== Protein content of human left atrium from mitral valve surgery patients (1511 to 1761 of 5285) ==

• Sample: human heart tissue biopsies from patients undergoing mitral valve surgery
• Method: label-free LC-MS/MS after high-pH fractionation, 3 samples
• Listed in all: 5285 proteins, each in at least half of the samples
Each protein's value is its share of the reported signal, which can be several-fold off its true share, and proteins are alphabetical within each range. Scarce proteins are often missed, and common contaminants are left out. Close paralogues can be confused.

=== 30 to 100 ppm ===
• ABCB7 (Iron-sulfur clusters transporter ABCB7, mitochondrial)
• AC011455.3 (Serine--tRNA ligase, mitochondrial)
• AC136616.2
• ACP1 (Low molecular weight phosphotyrosine protein phosphatase)
• ACSS2 (Acetyl-coenzyme A synthetase, cytoplasmic)
• ACSS3 (Acyl-CoA synthetase short-chain family member 3, mitochondrial)
• ACTBL2 (Beta-actin-like protein 2)
• ACY1 (Aminoacylase-1)
• ADK (adenosine kinase)
• ADSL (Adenylosuccinate lyase)
• AGRN (Agrin)
• AHNAK2 (Protein AHNAK2)
• AIMP2 (Aminoacyl tRNA synthase complex-interacting multifunctional protein 2)
• AKAP1 (A-kinase anchor protein 1, mitochondrial)
• AKR1C2 (Aldo-keto reductase family 1 member C2)
• ANP32B (Acidic leucine-rich nuclear phosphoprotein 32 family member B)
• AP2A2 (AP-2 complex subunit alpha-2)
• AP3B1 (AP-3 complex subunit beta-1)
• APOC2 (Apolipoprotein C-II)
• ARMC1 (Armadillo repeat-containing protein 1)
• ARMT1 (Damage-control phosphatase ARMT1)
• ARPC5L (Actin-related protein 2/3 complex subunit 5-like protein)
• ATP5MF (ATP synthase F(0) complex subunit f, mitochondrial)
• ATP6V1E1 (V-type proton ATPase subunit E 1)
• ATPAF1 (ATP synthase mitochondrial F1 complex assembly factor 1)
• ATPAF2 (ATP synthase mitochondrial F1 complex assembly factor 2)
• BCS1L (Mitochondrial chaperone BCS1)
• BRIX1 (Ribosome biogenesis protein BRX1 homolog)
• BRK1 (Protein BRICK1)
• BTF3 (Transcription factor BTF3)
• C1QC (Complement C1q subcomponent subunit C)
• C8G (complement component 8, gamma polypeptide)
• CAB39 (Calcium-binding protein 39)
• CBR3 (Carbonyl reductase [NADPH] 3)
• CCDC80 (Coiled-coil domain-containing protein 80)
• CD99 (CD99 antigen)
• CDC5L (Cell division cycle 5-like protein)
• CHMP1A (Charged multivesicular body protein 1a)
• CHMP4B (Charged multivesicular body protein 4b)
• CHP1 (Calcineurin B homologous protein 1)
• CIRBP (cold inducible RNA binding protein)
• CISD3 (CDGSH iron-sulfur domain-containing protein 3, mitochondrial)
• CLGN (Calmegin)
• CLUH (Clustered mitochondria protein homolog)
• CLYBL (Citramalyl-CoA lyase, mitochondrial)
• CMC2 (COX assembly mitochondrial protein 2 homolog)
• CMC4 (Cx9C motif-containing protein 4)
• COPB1 (Coatomer subunit beta)
• COPS7A (COP9 signalosome complex subunit 7a)
• CPA3 (Mast cell carboxypeptidase A)
• CPPED1 (Serine/threonine-protein phosphatase CPPED1)
• CRYL1 (Lambda-crystallin homolog)
• CSNK2A1 (Casein kinase II subunit alpha)
• CTSG (Cathepsin G)
• DCTN3 (Dynactin subunit 3)
• DDX5 (Probable ATP-dependent RNA helicase DDX5)
• DDX6 (Probable ATP-dependent RNA helicase DDX6)
• DMAC2L (ATP synthase subunit s, mitochondrial)
• DNAJA3 (DnaJ homolog subfamily A member 3, mitochondrial)
• DNAJB4 (DnaJ homolog subfamily B member 4)
• DSG2 (Desmoglein-2)
• DST (dystonin)
• EARS2 (Nondiscriminating glutamyl-tRNA synthetase EARS2, mitochondrial)
• EFTUD2 (116 kDa U5 small nuclear ribonucleoprotein component)
• EIF3B (Eukaryotic translation initiation factor 3 subunit B)
• EIF3G (Eukaryotic translation initiation factor 3 subunit G)
• EIF3I (eukaryotic translation initiation factor 3, subunit I)
• EIF3K (Eukaryotic translation initiation factor 3 subunit K)
• EIF3L (Eukaryotic translation initiation factor 3 subunit L)
• EMC1 (ER membrane protein complex subunit 1)
• EML1 (Echinoderm microtubule-associated protein-like 1)
• EPB41 (Protein 4.1)
• EPN1 (Epsin-1)
• ERC1 (ELKS/Rab6-interacting/CAST family member 1)
• ESYT2 (extended synaptotagmin-like protein 2)
• F9 (Coagulation factor IX)
• FAM114A1 (Protein NOXP20)
• FAM114A2 (Protein FAM114A2)
• FAM120A (Constitutive coactivator of PPAR-gamma-like protein 1)
• FBLIM1 (Filamin-binding LIM protein 1)
• FILIP1 (Filamin-A-interacting protein 1)
• FUBP1 (Far upstream element-binding protein 1)
• FXN (frataxin)
• FXR1 (RNA-binding protein FXR1)
• G3BP2 (Ras GTPase-activating protein-binding protein 2)
• GALK1 (Galactokinase)
• GBP1 (Guanylate-binding protein 1)
• GLRX3 (Glutaredoxin-3)
• GLRX5 (Glutaredoxin-related protein 5, mitochondrial)
• GMFB (Glia maturation factor beta)
• GNG7 (Guanine nucleotide-binding protein G(I)/G(S)/G(O) subunit gamma-7)
• GOLGA4 (Golgin subfamily A member 4)
• GSTM1 (Glutathione S-transferase Mu 1)
• GSTT2B (Glutathione S-transferase theta-2B)
• H1-10 (Histone H1.10)
• HARS1 (Histidine--tRNA ligase, cytoplasmic)
• HDGF (Hepatoma-derived growth factor)
• HDHD3 (Haloacid dehalogenase-like hydrolase domain-containing protein 3)
• HEBP1 (Heme-binding protein 1)
• HGS (Hepatocyte growth factor-regulated tyrosine kinase substrate)
• HMOX2 (heme oxygenase (decycling) 2)
• HNRNPR (Heterogeneous nuclear ribonucleoprotein R)
• HNRNPUL1 (Heterogeneous nuclear ribonucleoprotein U-like protein 1)
• HPR (Haptoglobin-related protein)
• HSPA12B (Heat shock 70 kDa protein 12B)
• HSPH1 (Heat shock protein 105 kDa)
• IBA57 (Iron-sulfur cluster assembly factor IBA57, mitochondrial)
• IGF2R (Cation-independent mannose-6-phosphate receptor)
• IGFBP7 (Insulin-like growth factor-binding protein 7)
• ILF2 (Interleukin enhancer-binding factor 2)
• ITGA2B (Integrin alpha-IIb)
• ITGA6 (Integrin alpha-6)
• ITIH3 (Inter-alpha-trypsin inhibitor heavy chain H3)
• KCTD12 (BTB/POZ domain-containing protein KCTD12)
• KIAA0368
• KLKB1 (Plasma kallikrein)
• KYAT3 (Kynurenine--oxoglutarate transaminase 3)
• LAMA5 (Laminin subunit alpha-5)
• LAMP1 (Lysosome-associated membrane glycoprotein 1)
• LAMTOR3 (Ragulator complex protein LAMTOR3)
• LARS1 (Leucine--tRNA ligase, cytoplasmic)
• LIMS2 (LIM and senescent cell antigen-like-containing domain protein 2)
• LIPE (Hormone-sensitive lipase)
• LMNB1 (Lamin-B1)
• LMOD2 (Leiomodin-2)
• LRRC59 (Leucine-rich repeat-containing protein 59)
• LTF (Lactotransferrin)
• LYPLA2 (Acyl-protein thioesterase 2)
• MACROH2A1 (Core histone macro-H2A.1)
• MAP3K20 (Mitogen-activated protein kinase kinase kinase 20)
• MAPK14 (Mitogen-activated protein kinase 14)
• MAPRE3 (Microtubule-associated protein RP/EB family member 3)
• MAPT (microtubule-associated protein tau)
• MARS1 (Methionine--tRNA ligase, cytoplasmic)
• MBNL1 (Muscleblind-like protein 1)
• METAP2 (Methionine aminopeptidase 2)
• MIPEP (Mitochondrial intermediate peptidase)
• MMAB (Corrinoid adenosyltransferase MMAB)
• MRPL37 (Large ribosomal subunit protein mL37)
• MRPL39 (Large ribosomal subunit protein mL39)
• MRPS18B (Small ribosomal subunit protein mS40)
• MRPS34 (mitochondrial ribosomal protein S34)
• MSI2 (RNA-binding protein Musashi homolog 2)
• MXRA7 (Matrix-remodeling-associated protein 7)
• MYL12A/MYL12B (Myosin regulatory light chain 12A)
• NAA15 (N-alpha-acetyltransferase 15, NatA auxiliary subunit)
• NCEH1 (neutral cholesterol ester hydrolase 1)
• NDUFA1 (NADH dehydrogenase [ubiquinone] 1 alpha subcomplex subunit 1)
• NDUFAF2 (NADH dehydrogenase [ubiquinone] 1 alpha subcomplex assembly factor 2)
• NDUFAF4 (NADH dehydrogenase [ubiquinone] 1 alpha subcomplex assembly factor 4)
• NDUFV3 (NADH dehydrogenase [ubiquinone] flavoprotein 3, mitochondrial)
• NEK9 (Serine/threonine-protein kinase Nek9)
• NFU1 (NFU1 iron-sulfur cluster scaffold homolog, mitochondrial)
• NHERF2 (Na(+)/H(+) exchange regulatory cofactor NHE-RF2)
• NIBAN2 (Protein Niban 2)
• NID2 (Nidogen-2)
• NLRX1 (NLR family member X1)
• NOL3 (Nucleolar protein 3)
• NOMO2/NOMO3 (BOS complex subunit NOMO2)
• NT5C3A (5-nucleotidase, cytosolic IIIA)
• OBSL1 (Obscurin-like protein 1)
• OSBP (Oxysterol-binding protein 1)
• OXSR1 (Serine/threonine-protein kinase OSR1)
• PABPC1/PABPC3 (Polyadenylate-binding protein 1)
• PARP1 (Poly [ADP-ribose] polymerase 1)
• PBXIP1 (Pre-B-cell leukemia transcription factor-interacting protein 1)
• PCYT2 (Ethanolamine-phosphate cytidylyltransferase)
• PDAP1 (28 kDa heat- and acid-stable phosphoprotein)
• PEPD (Xaa-Pro dipeptidase)
• PGRMC1 (Membrane-associated progesterone receptor component 1)
• PHKA1 (Phosphorylase b kinase regulatory subunit alpha, skeletal muscle isoform)
• PI16 (Peptidase inhibitor 16)
• PLA2G2A (Phospholipase A2, membrane associated)
• PLCL1 (Inactive phospholipase C-like protein 1)
• PLCXD3 (PI-PLC X domain-containing protein 3)
• POFUT1 (GDP-fucose protein O-fucosyltransferase 1)
• PRKAB2 (5'-AMP-activated protein kinase subunit beta-2)
• PRMT5 (Protein arginine N-methyltransferase 5)
• PRPF19 (Pre-mRNA-processing factor 19)
• PSMD5 (26S proteasome non-ATPase regulatory subunit 5)
• PXN (Paxillin)
• QSOX1 (Sulfhydryl oxidase 1)
• RAB12 (RAB12, member RAS oncogene family)
• RALY (RNA-binding protein Raly)
• RANBP1 (RAN binding protein 1)
• RAP2C (Ras-related protein Rap-2c)
• RBBP7 (Histone-binding protein RBBP7)
• RBP1 (retinol binding protein 1, cellular)
• RNPEP (Aminopeptidase B)
• ROMO1 (Reactive oxygen species modulator 1)
• RPL11 (Large ribosomal subunit protein uL5)
• RPL36 (Large ribosomal subunit protein eL36)
• RPS21 (Small ribosomal subunit protein eS21)
• RPS25 (Small ribosomal subunit protein eS25)
• RTCA (RNA 3'-terminal phosphate cyclase)
• S100A16 (Protein S100-A16)
• S100B (Protein S100-B)
• SAA4 (Serum amyloid A-4 protein)
• SACM1L (Phosphatidylinositol-3-phosphatase SAC1)
• SCFD1 (Sec1 family domain-containing protein 1)
• SCRN2 (Secernin-2)
• SDR39U1 (Epimerase family protein SDR39U1)
• SEC24C (Protein transport protein Sec24C)
• SEPTIN6 (Septin-6)
• SEPTIN8 (Septin-8)
• SERPINA7 (Thyroxine-binding globulin)
• SET/SETSIP (Protein SET)
• SGTA (Small glutamine-rich tetratricopeptide repeat-containing protein alpha)
• SH3BP5L (SH3 domain-binding protein 5-like)
• SIAE (Sialate O-acetylesterase)
• SLC30A9 (Proton-coupled zinc antiporter SLC30A9, mitochondrial)
• SLK (STE20-like serine/threonine-protein kinase)
• SNX1 (Sorting nexin-1)
• SNX12 (Sorting nexin-12)
• SPAG9 (C-Jun-amino-terminal kinase-interacting protein 4)
• SPARCL1 (SPARC-like protein 1)
• SRP14 (Signal recognition particle 14 kDa protein)
• SRP9 (Signal recognition particle 9 kDa protein)
• SRSF1 (Serine/arginine-rich splicing factor 1)
• STXBP1 (Syntaxin-binding protein 1)
• STXBP3 (Syntaxin-binding protein 3)
• STYXL2 (Serine/threonine/tyrosine-interacting-like protein 2)
• SUMO2 (Small ubiquitin-related modifier 2)
• SYNE1 (Nesprin-1)
• TANC1 (Protein TANC1)
• TBCB (Tubulin-folding cofactor B)
• TFG (Protein TFG)
• TIMM21 (Mitochondrial import inner membrane translocase subunit Tim21)
• TIMM50 (Mitochondrial import inner membrane translocase subunit TIM50)
• TIMMDC1 (Complex I assembly factor TIMMDC1, mitochondrial)
• TJAP1 (Tight junction-associated protein 1)
• TKFC (Triokinase/FMN cyclase)
• TMEM126A (Transmembrane protein 126A)
• TMEM143 (Transmembrane protein 143)
• TOR1AIP1 (Torsin-1A-interacting protein 1)
• TRIM25 (E3 ubiquitin/ISG15 ligase TRIM25)
• TRIOBP (TRIO and F-actin binding protein)
• TRIP4 (Activating signal cointegrator 1)
• TSFM (Elongation factor Ts, mitochondrial)
• UBA3 (NEDD8-activating enzyme E1 catalytic subunit)
• UBE2V1 (Ubiquitin-conjugating enzyme E2 variant 1)
• UBQLN1 (Ubiquilin-1)
• UCHL5 (Ubiquitin carboxyl-terminal hydrolase isozyme L5)
• UFD1 (Ubiquitin recognition factor in ER-associated degradation protein 1)
• UGDH (UDP-glucose 6-dehydrogenase)
• UPF1 (Regulator of nonsense transcripts 1)
• USP47 (Ubiquitin carboxyl-terminal hydrolase 47)
• VAMP3 (Vesicle-associated membrane protein 3)
• VPS26A (Vacuolar protein sorting-associated protein 26A)
• VPS29 (vacuolar protein sorting 29 homolog (S. cerevisiae))
• WDR37 (WD repeat-containing protein 37)